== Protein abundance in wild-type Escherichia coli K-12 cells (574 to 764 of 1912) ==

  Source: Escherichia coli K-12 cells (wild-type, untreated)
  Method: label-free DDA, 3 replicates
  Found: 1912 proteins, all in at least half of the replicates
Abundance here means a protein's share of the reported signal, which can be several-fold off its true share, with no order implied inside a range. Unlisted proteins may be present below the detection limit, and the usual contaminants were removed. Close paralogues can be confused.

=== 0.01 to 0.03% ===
  acrB, Multidrug efflux pump subunit AcrB
  aer, Aerotaxis receptor
  argG, Argininosuccinate synthase
  azoR, FMN-dependent NADH:quinone oxidoreductase
  bglA, 6-phospho-beta-glucosidase BglA
  btuB, Vitamin B12 transporter BtuB
  can, Carbonic anhydrase 2
  carA, Carbamoyl phosphate synthase small chain
  carB, Carbamoyl phosphate synthase large chain
  cbpA, Curved DNA-binding protein
  cheY, Chemotaxis protein CheY
  cmk, Cytidylate kinase
  cobB, NAD-dependent protein deacylase
  copA, Copper-exporting P-type ATPase
  cpoB, Cell division coordinator CpoB
  cpxR, Transcriptional regulatory protein CpxR
  cra, Catabolite repressor/activator
  dadX, Alanine racemase, catabolic
  damX, Cell division protein DamX
  dcyD, D-cysteine desulfhydrase
  der, GTPase Der
  dhaK, PEP-dependent dihydroxyacetone kinase, dihydroxyacetone-binding subunit DhaK
  dkgA, Methylglyoxal reductase DkgA
  dnaN, Beta sliding clamp
  dxs, 1-deoxy-D-xylulose-5-phosphate synthase
  era, GTPase Era
  erpA, Iron-sulfur cluster insertion protein ErpA
  eutL, Bacterial microcompartment shell protein EutL
  fbaB, Fructose-bisphosphate aldolase class 1
  fdoH, Formate dehydrogenase-O iron-sulfur subunit
  flgD, Basal-body rod modification protein FlgD
  fliF, Flagellar M-ring protein
  fliG, Flagellar motor switch protein FliG
  fmt, Methionyl-tRNA formyltransferase
  folC, Dihydrofolate synthase/folylpolyglutamate synthase
  frdC, Fumarate reductase subunit C
  fruB, Multiphosphoryl transfer protein
  ftnA, Bacterial non-heme ferritin
  ftsY, Signal recognition particle receptor FtsY
  fucO, Lactaldehyde reductase
  fumC, Fumarate hydratase class II
  gadC, Glutamate/gamma-aminobutyrate antiporter
  galF, UTP--glucose-1-phosphate uridylyltransferase
  galK, Galactokinase
  galM, Aldose 1-epimerase
  gatB, PTS system galactitol-specific EIIB component
  gdhA, NADP-specific glutamate dehydrogenase
  ghrA, Glyoxylate/hydroxypyruvate reductase A
  glgA, Glycogen synthase
  glgP, Glycogen phosphorylase
  glk, Glucokinase
  glmU, Bifunctional protein GlmU
  glnB, Nitrogen regulatory protein P-II 1
  glnP, Glutamine transport system permease protein GlnP
  glpQ, Glycerophosphodiester phosphodiesterase, periplasmic
  gltD, Glutamate synthase [NADPH] small chain
  gpt, Xanthine-guanine phosphoribosyltransferase
  grxC, Glutaredoxin 3
  gshB, Glutathione synthetase
  gstB, Glutathione S-transferase GstB
  guaD, Guanine deaminase
  hdeA, Acid stress chaperone HdeA
  hemY, Protein HemY
  hinT, Purine nucleoside phosphoramidase
  hscA, Chaperone protein HscA
  hsdM, Type I restriction enzyme EcoKI methylase subunit
  hslO, 33 kDa chaperonin
  htpX, Protease HtpX
  hybA, Hydrogenase-2 operon protein HybA
  iadA, Isoaspartyl dipeptidase
  ibaG, Acid stress protein IbaG
  insH21, Transposase InsH for insertion sequence element IS5U
  kbp, Potassium binding protein Kbp
  kdgK, 2-dehydro-3-deoxygluconokinase
  kdgR, HTH-type transcriptional regulator KdgR
  kdsB, 3-deoxy-manno-octulosonate cytidylyltransferase
  kgtP, Alpha-ketoglutarate permease
  loiP, Metalloprotease LoiP
  lolB, Outer-membrane lipoprotein LolB
  lpoA, Penicillin-binding protein activator LpoA
  maa, Maltose O-acetyltransferase
  malK, Maltose/maltodextrin import ATP-binding protein MalK
  manY, PTS system mannose-specific EIIC component
  mgsA, Methylglyoxal synthase
  mlaA, Intermembrane phospholipid transport system lipoprotein MlaA
  mltC, Membrane-bound lytic murein transglycosylase C
  mnmA, tRNA-specific 2-thiouridylase MnmA
  modC, Molybdenum import ATP-binding protein ModC
  msrC, Free methionine-R-sulfoxide reductase
  mtfA, Mlc titration factor A
  mtnN, 5'-methylthioadenosine/S-adenosylhomocysteine nucleosidase
  nanA, N-acetylneuraminate lyase
  nlpD, Murein hydrolase activator NlpD
  nrdR, Transcriptional repressor NrdR
  nuoH, NADH-quinone oxidoreductase subunit H
  nuoM, NADH-quinone oxidoreductase subunit M
  nuoN, NADH-quinone oxidoreductase subunit N
  obgE, GTPase ObgE/CgtA
  ompW, Outer membrane protein W
  osmC, Peroxiredoxin OsmC
  pepT, Peptidase T
  pflA, Pyruvate formate-lyase 1-activating enzyme
  pmbA, Metalloprotease PmbA
  potA, Spermidine/putrescine import ATP-binding protein PotA
  ppnP, Pyrimidine/purine nucleoside phosphorylase
  preA, NAD-dependent dihydropyrimidine dehydrogenase subunit PreA
  preT, NAD-dependent dihydropyrimidine dehydrogenase subunit PreT
  prlC, Oligopeptidase A
  proA, Gamma-glutamyl phosphate reductase
  proP, Proline/betaine transporter
  proV, Glycine betaine/proline betaine transport system ATP-binding protein ProV
  pstS, Phosphate-binding protein PstS
  purR, HTH-type transcriptional repressor PurR
  purU, Formyltetrahydrofolate deformylase
  putP, Sodium/proline symporter
  pyrC, Dihydroorotase
  rapA, RNA polymerase-associated protein RapA
  rcsF, Outer membrane lipoprotein RcsF
  rdgC, Recombination-associated protein RdgC
  ribA, GTP cyclohydrolase-2
  ribB, 3,4-dihydroxy-2-butanone 4-phosphate synthase
  rimO, Ribosomal protein uS12 methylthiotransferase RimO
  rimP, Ribosome maturation factor RimP
  rlmJ, Ribosomal RNA large subunit methyltransferase J
  rluB, Ribosomal large subunit pseudouridine synthase B
  rnb, Exoribonuclease 2
  rob, Right origin-binding protein
  roxA, Ribosomal protein uL16 3-hydroxylase
  rpe, Ribulose-phosphate 3-epimerase
  rpoZ, DNA-directed RNA polymerase subunit omega
  rsmH, Ribosomal RNA small subunit methyltransferase H
  secF, Protein translocase subunit SecF
  secG, Protein-export membrane protein SecG
  serA, D-3-phosphoglycerate dehydrogenase
  sohB, Probable protease SohB
  speD, S-adenosylmethionine decarboxylase proenzyme
  srlB, PTS system glucitol/sorbitol-specific EIIA component
  srmB, ATP-dependent RNA helicase SrmB
  tap, Methyl-accepting chemotaxis protein IV
  thiI, tRNA sulfurtransferase
  trhP, tRNA hydroxylation protein P
  trmD, tRNA (guanine-N(1)-)-methyltransferase
  tsx, Nucleoside-specific channel-forming protein Tsx
  ubiD, 3-octaprenyl-4-hydroxybenzoate carboxy-lyase
  ubiG, Ubiquinone biosynthesis O-methyltransferase
  ushA, Protein UshA
  wrbA, NAD(P)H dehydrogenase (quinone)
  ybaB, Nucleoid-associated protein YbaB
  ybcJ, Putative RNA-binding protein YbcJ
  ybgI, GTP cyclohydrolase 1 type 2 homolog
  ybhB, UPF0098 protein YbhB
  ybhC, Putative acyl-CoA thioester hydrolase YbhC
  ybhG, UPF0194 membrane protein YbhG
  ybjP, Uncharacterized lipoprotein YbjP
  ybjQ, UPF0145 protein YbjQ
  ycaO, Ribosomal protein S12 methylthiotransferase accessory factor YcaO
  ycbX, Uncharacterized protein YcbX
  yceH, UPF0502 protein YceH
  yciI, Protein YciI
  yciK, Uncharacterized oxidoreductase YciK
  yciO, Uncharacterized protein YciO
  ycjG, L-Ala-D/L-Glu epimerase
  ydhF, Oxidoreductase YdhF
  ydhQ, Protein YdhQ
  ydhR, Putative monooxygenase YdhR
  yecD, Isochorismatase family protein YecD
  yedE, Probable transporter YedE
  yeeZ, Protein YeeZ
  ygiB, UPF0441 protein YgiB
  ygiC, Putative acid--amine ligase YgiC
  ygiM, Uncharacterized protein YgiM
  ygiS, Probable deoxycholate-binding periplasmic protein YgiS
  ygiW, Protein YgiW
  yhbY, RNA-binding protein YhbY
  yhgF, Protein YhgF
  yhhX, Uncharacterized oxidoreductase YhhX
  yhiI, Uncharacterized protein YhiI
  yiaD, Probable lipoprotein YiaD
  yicC, Endoribonuclease YicC
  yihI, Der GTPase-activating protein YihI
  yihX, Alpha-D-glucose 1-phosphate phosphatase YihX
  yjiA, Zinc chaperone YjiA
  ykgE, Uncharacterized protein YkgE
  ykgF, Uncharacterized electron transport protein YkgF
  ykgG, Uncharacterized protein YkgG
  ynfB, UPF0482 protein YnfB
  yniA, Probable ketoamine kinase YniA
  yqfB, N(4)-acetylcytidine amidohydrolase
  yqjI, Transcriptional regulator YqjI
  ytfE, Iron-sulfur cluster repair protein YtfE
  ytfJ, Uncharacterized protein YtfJ